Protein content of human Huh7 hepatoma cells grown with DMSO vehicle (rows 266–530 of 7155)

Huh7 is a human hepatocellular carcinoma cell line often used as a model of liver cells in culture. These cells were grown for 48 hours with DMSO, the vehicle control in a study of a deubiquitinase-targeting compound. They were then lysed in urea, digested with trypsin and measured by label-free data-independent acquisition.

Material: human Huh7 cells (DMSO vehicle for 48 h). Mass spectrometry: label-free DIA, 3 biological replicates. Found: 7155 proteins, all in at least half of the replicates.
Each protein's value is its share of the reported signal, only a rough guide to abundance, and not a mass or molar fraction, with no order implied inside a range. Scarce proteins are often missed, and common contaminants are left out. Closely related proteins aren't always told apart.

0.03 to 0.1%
* ABHD10 – Palmitoyl-protein thioesterase ABHD10, mitochondrial
* ACAT1 – Acetyl-CoA acetyltransferase, mitochondrial
* ACIN1 – Apoptotic chromatin condensation inducer in the nucleus
* ACOT7 – Cytosolic acyl coenzyme A thioester hydrolase
* ACTBL2 – Beta-actin-like protein 2
* ACTR2 – Actin-related protein 2
* ACTR3 – Actin-related protein 3
* AK2 – Adenylate kinase 2, mitochondrial
* ALDH1A3 – Retinaldehyde dehydrogenase 3
* ALG13 – UDP-N-acetylglucosamine transferase subunit ALG13
* ALYREF – THO complex subunit 4
* ANP32A – Acidic leucine-rich nuclear phosphoprotein 32 family member A
* ANP32B – Acidic leucine-rich nuclear phosphoprotein 32 family member B
* ANXA1 – Annexin A1
* ANXA3 – Annexin A3
* ANXA4 – Annexin A4
* APEX1 – DNA repair nuclease/redox regulator APEX1
* ARGLU1 – Arginine and glutamate-rich protein 1
* ASNS – Asparagine synthetase [glutamine-hydrolyzing]
* ATAD2B – ATPase family AAA domain-containing protein 2B
* ATP2A2 – Sarcoplasmic/endoplasmic reticulum calcium ATPase 2
* ATP5F1D – ATP synthase F(1) complex subunit delta, mitochondrial
* ATP5IF1 – ATPase inhibitor, mitochondrial
* ATP5ME – ATP synthase F(0) complex subunit e, mitochondrial
* ATP5PD – ATP synthase peripheral stalk subunit d, mitochondrial
* ATP5PF – ATP synthase peripheral stalk subunit F6, mitochondrial
* ATP5PO – ATP synthase peripheral stalk subunit OSCP, mitochondrial
* BRAT1 – Integrator complex assembly factor BRAT1
* BSG – Basigin
* CACYBP – Calcyclin-binding protein
* CALU – Calumenin
* CAP1 – Adenylyl cyclase-associated protein 1
* CAPZA1 – F-actin-capping protein subunit alpha-1
* CAV1 – Caveolin-1
* CBX3 – Chromobox protein homolog 3
* CCT5 – T-complex protein 1 subunit epsilon
* CD44 – CD44 antigen
* CDC42 – Cell division control protein 42 homolog
* CHCHD2 – Coiled-coil-helix-coiled-coil-helix domain-containing protein 2
* CKAP4 – Cytoskeleton-associated protein 4
* COX4I1 – Cytochrome c oxidase subunit 4 isoform 1, mitochondrial
* COX5A – Cytochrome c oxidase subunit 5A, mitochondrial
* CRACR2A – EF-hand calcium-binding domain-containing protein 4B
* CRIP1 – Cysteine-rich protein 1
* CS – Citrate synthase, mitochondrial
* CSE1L – Exportin-2
* CSTB – Cystatin-B
* CTSB – Cathepsin B
* CTSD – Cathepsin D
* CTTN – Src substrate cortactin
* DAD1 – Dolichyl-diphosphooligosaccharide--protein glycosyltransferase subunit DAD1
* DBN1 – Drebrin
* DDX21 – Nucleolar RNA helicase 2
* DEK – Protein DEK
* DHRS3 – Short-chain dehydrogenase/reductase 3
* DHX15 – ATP-dependent RNA helicase DHX15
* DPYSL5 – Dihydropyrimidinase-related protein 5
* DSTN – Destrin
* DYNLL2 – Dynein light chain 2, cytoplasmic
* EEF1D – Elongation factor 1-delta
* EIF1 – Eukaryotic translation initiation factor 1
* EIF2S1 – Eukaryotic translation initiation factor 2 subunit 1
* EIF2S2 – Eukaryotic translation initiation factor 2 subunit 2
* EIF2S3 – Eukaryotic translation initiation factor 2 subunit 3
* EIF3B – Eukaryotic translation initiation factor 3 subunit B
* EIF3D – Eukaryotic translation initiation factor 3 subunit D
* EIF3G – Eukaryotic translation initiation factor 3 subunit G
* EIF3H – Eukaryotic translation initiation factor 3 subunit H
* EIF4A3 – Eukaryotic initiation factor 4A-III
* EIF4B – Eukaryotic translation initiation factor 4B
* EIF4H – Eukaryotic translation initiation factor 4H
* EIF6 – Eukaryotic translation initiation factor 6
* ELAVL1 – ELAV-like protein 1
* ELF1 – ETS-related transcription factor Elf-1
* ETFB – Electron transfer flavoprotein subunit beta
* FASN – Fatty acid synthase
* FBXO2 – F-box only protein 2
* FEN1 – Flap endonuclease 1
* FKBP1A – Peptidyl-prolyl cis-trans isomerase FKBP1A
* FKBP4 – Peptidyl-prolyl cis-trans isomerase FKBP4
* FLNA – Filamin-A
* FNTB – Protein farnesyltransferase subunit beta
* FUBP1 – Far upstream element-binding protein 1
* FXR1 – RNA-binding protein FXR1
* GLO1 – Lactoylglutathione lyase
* GOT2 – Aspartate aminotransferase, mitochondrial
* GPI – Glucose-6-phosphate isomerase
* HINT1 – Adenosine 5'-monophosphoramidase HINT1
* HLA-A – HLA class I histocompatibility antigen, A alpha chain
* HM13 – Signal peptide peptidase
* HMGB2 – High mobility group protein B2
* HNRNPAB – Heterogeneous nuclear ribonucleoprotein A/B
* HNRNPH3 – Heterogeneous nuclear ribonucleoprotein H3
* HP1BP3 – Heterochromatin protein 1-binding protein 3
* HSP90AA4P – Putative heat shock protein HSP 90-alpha A4
* HSPA4 – Heat shock 70 kDa protein 4
* HSPA4L – Heat shock 70 kDa protein 4L
* HYOU1 – Hypoxia up-regulated protein 1
* IDH2 – Isocitrate dehydrogenase [NADP], mitochondrial
* ILF2 – Interleukin enhancer-binding factor 2
* IMMT – MICOS complex subunit MIC60
* IMPDH2 – Inosine-5'-monophosphate dehydrogenase 2
* ITGB1 – Integrin beta-1
* JPT1 – Jupiter microtubule associated homolog 1
* JUP – Junction plakoglobin
* KHDRBS1 – KH domain-containing, RNA-binding, signal transduction-associated protein 1
* KHSRP – Far upstream element-binding protein 2
* LAMP2 – Lysosome-associated membrane glycoprotein 2
* LASP1 – LIM and SH3 domain protein 1
* LGALS3 – Galectin-3
* LIMA1 – LIM domain and actin-binding protein 1
* LMNB1 – Lamin-B1
* LMNB2 – Lamin-B2
* LSM3 – U6 snRNA-associated Sm-like protein LSm3
* MACROH2A1 – Core histone macro-H2A.1
* MAGEB2 – Melanoma-associated antigen B2
* MAP4 – Microtubule-associated protein 4
* MAPK1 – Mitogen-activated protein kinase 1
* MARS1 – Methionine--tRNA ligase, cytoplasmic
* MATR3 – Matrin-3
* MESD – LRP chaperone MESD
* MRPL12 – Large ribosomal subunit protein bL12m
* MRPS18A – Large ribosomal subunit protein mL66
* MT-CO2 – Cytochrome c oxidase subunit 2
* MTAP – S-methyl-5'-thioadenosine phosphorylase
* MTDH – Protein LYRIC
* MTHFD1 – C-1-tetrahydrofolate synthase, cytoplasmic
* MYH9 – Myosin-9
* MYL12B – Myosin regulatory light chain 12B
* MYL9 – Myosin regulatory light polypeptide 9
* NAP1L1 – Nucleosome assembly protein 1-like 1
* NAXE – NAD(P)H-hydrate epimerase
* NENF – Neudesin
* NQO1 – NAD(P)H dehydrogenase [quinone] 1
* OAT – Ornithine aminotransferase, mitochondrial
* PA2G4 – Proliferation-associated protein 2G4
* PAICS – Bifunctional phosphoribosylaminoimidazole carboxylase/phosphoribosylaminoimidazole succinocarboxamide synthetase
* PARP1 – Poly [ADP-ribose] polymerase 1
* PAXBP1 – PAX3- and PAX7-binding protein 1
* PDIA6 – Protein disulfide-isomerase A6
* PDLIM1 – PDZ and LIM domain protein 1
* PEBP1 – Phosphatidylethanolamine-binding protein 1
* PFKP – ATP-dependent 6-phosphofructokinase, platelet type
* PGD – 6-phosphogluconate dehydrogenase, decarboxylating
* PHB2 – Prohibitin-2
* PHGDH – D-3-phosphoglycerate dehydrogenase
* PIK3AP1 – Phosphoinositide 3-kinase adapter protein 1
* PLEC – Plectin
* PLIN3 – Perilipin-3
* PPIF – Peptidyl-prolyl cis-trans isomerase F, mitochondrial
* PRDX5 – Peroxiredoxin-5, mitochondrial
* PRKCSH – Glucosidase 2 subunit beta
* PRKDC – DNA-dependent protein kinase catalytic subunit
* PRPF19 – Pre-mRNA-processing factor 19
* PSMA4 – Proteasome subunit alpha type-4
* PSMA5 – Proteasome subunit alpha type-5
* PSMA7 – Proteasome subunit alpha type-7
* PSMB1 – Proteasome subunit beta type-1
* PSMB2 – Proteasome subunit beta type-2
* PSMB7 – Proteasome subunit beta type-7
* PSMC1 – 26S proteasome regulatory subunit 4
* PSMC2 – 26S proteasome regulatory subunit 7
* PSMC4 – 26S proteasome regulatory subunit 6B
* PSMC5 – 26S proteasome regulatory subunit 8
* PSMD11 – 26S proteasome non-ATPase regulatory subunit 11
* PSMD2 – 26S proteasome non-ATPase regulatory subunit 2
* PYCR1 – Pyrroline-5-carboxylate reductase 1, mitochondrial
* RAB11B – Ras-related protein Rab-11B
* RAB1A – Ras-related protein Rab-1A
* RAB5C – Ras-related protein Rab-5C
* RAB7A – Ras-related protein Rab-7a
* RABEP1 – Rab GTPase-binding effector protein 1
* RAD23B – UV excision repair protein RAD23 homolog B
* RANBP1 – Ran-specific GTPase-activating protein
* RBBP7 – Histone-binding protein RBBP7
* RCN1 – Reticulocalbin-1
* RGS10 – Regulator of G-protein signaling 10
* RPL10 – Large ribosomal subunit protein uL16
* RPL15 – Large ribosomal subunit protein eL15
* RPL19 – Large ribosomal subunit protein eL19
* RPL30 – Large ribosomal subunit protein eL30
* RPL32 – Large ribosomal subunit protein eL32
* RPL35 – Large ribosomal subunit protein uL29
* RPL37A – Large ribosomal subunit protein eL43
* RPL39 – Large ribosomal subunit protein eL39
* RPL8 – Large ribosomal subunit protein uL2
* RPL9 – Large ribosomal subunit protein uL6
* RPN1 – Dolichyl-diphosphooligosaccharide--protein glycosyltransferase subunit 1
* RPN2 – Dolichyl-diphosphooligosaccharide--protein glycosyltransferase subunit 2
* RPS11 – Small ribosomal subunit protein uS17
* RPS15 – Small ribosomal subunit protein uS19
* RPS23 – Small ribosomal subunit protein uS12
* RPS24 – Small ribosomal subunit protein eS24
* RPS27 – Small ribosomal subunit protein eS27
* RPS9 – Small ribosomal subunit protein uS4
* RUVBL1 – RuvB-like 1
* SEPTIN9 – Septin-9
* SF3B1 – Splicing factor 3B subunit 1
* SF3B3 – Splicing factor 3B subunit 3
* SFN – 14-3-3 protein sigma
* SHC1 – SHC-transforming protein 1
* SHMT2 – Serine hydroxymethyltransferase, mitochondrial
* SKP1 – S-phase kinase-associated protein 1
* SLC3A2 – Amino acid transporter heavy chain SLC3A2
* SNRPA – U1 small nuclear ribonucleoprotein A
* SNRPA1 – U2 small nuclear ribonucleoprotein A'
* SNRPB – Small nuclear ribonucleoprotein-associated proteins B and B'
* SNRPD1 – Small nuclear ribonucleoprotein Sm D1
* SNRPD3 – Small nuclear ribonucleoprotein Sm D3
* SNRPGP15 – Putative small nuclear ribonucleoprotein G-like protein 15
* SNU13 – NHP2-like protein 1
* SPTBN1 – Spectrin beta chain, non-erythrocytic 1
* SRP9 – Signal recognition particle 9 kDa protein
* SRRM2 – Serine/arginine repetitive matrix protein 2
* SRSF11 – Serine/arginine-rich splicing factor 11
* SRSF2 – Serine/arginine-rich splicing factor 2
* SRSF3 – Serine/arginine-rich splicing factor 3
* SRSF4 – Serine/arginine-rich splicing factor 4
* SRSF7 – Serine/arginine-rich splicing factor 7
* SSB – Lupus La protein
* SSR1 – Translocon-associated protein subunit alpha
* SSRP1 – FACT complex subunit SSRP1
* ST13 – Hsc70-interacting protein
* STRBP – Spermatid perinuclear RNA-binding protein
* STT3B – Dolichyl-diphosphooligosaccharide--protein glycosyltransferase subunit STT3B
* SUB1 – Activated RNA polymerase II transcriptional coactivator p15
* SUMO2 – Small ubiquitin-related modifier 2
* SUPT16H – FACT complex subunit SPT16
* SURF4 – Surfeit locus protein 4
* TALDO1 – Transaldolase
* TBCA – Tubulin-specific chaperone A
* TFRC – Transferrin receptor protein 1
* THYN1 – Thymocyte nuclear protein 1
* TMED9 – Transmembrane emp24 domain-containing protein 9
* TMEM109 – Voltage-gated monoatomic cation channel TMEM109
* TOMM22 – Mitochondrial import receptor subunit TOM22 homolog
* TOMM5 – Mitochondrial import receptor subunit TOM5 homolog
* TPM1 – Tropomyosin alpha-1 chain
* TPM3 – Tropomyosin alpha-3 chain
* TPT1 – Translationally-controlled tumor protein
* TRA2B – Transformer-2 protein homolog beta
* TUT4 – Terminal uridylyltransferase 4
* TXNDC17 – Thioredoxin domain-containing protein 17
* TXNDC5 – Thioredoxin domain-containing protein 5
* U2AF1 – Splicing factor U2AF 35 kDa subunit
* U2AF2 – Splicing factor U2AF 65 kDa subunit
* UBA1 – Ubiquitin-like modifier-activating enzyme 1
* UBE2D3 – Ubiquitin-conjugating enzyme E2 D3
* UBE2L3 – Ubiquitin-conjugating enzyme E2 L3
* UBE2N – Ubiquitin-conjugating enzyme E2 N
* UBE2V1 – Ubiquitin-conjugating enzyme E2 variant 1
* UBE2V2 – Ubiquitin-conjugating enzyme E2 variant 2
* UQCRC1 – Cytochrome b-c1 complex subunit 1, mitochondrial
* UQCRC2 – Cytochrome b-c1 complex subunit 2, mitochondrial
* UQCRFS1 – Cytochrome b-c1 complex subunit Rieske, mitochondrial
* VAPA – Vesicle-associated membrane protein-associated protein A
* VARS1 – Valine--tRNA ligase
* VDAC3 – Non-selective voltage-gated ion channel VDAC3
* WBP11 – WW domain-binding protein 11
* WDR1 – WD repeat-containing protein 1
* YWHAB – 14-3-3 protein beta/alpha
* YWHAG – 14-3-3 protein gamma
* YWHAQ – 14-3-3 protein theta
* ZNF324 – Zinc finger protein 324A
* ZRANB2 – Zinc finger Ran-binding domain-containing protein 2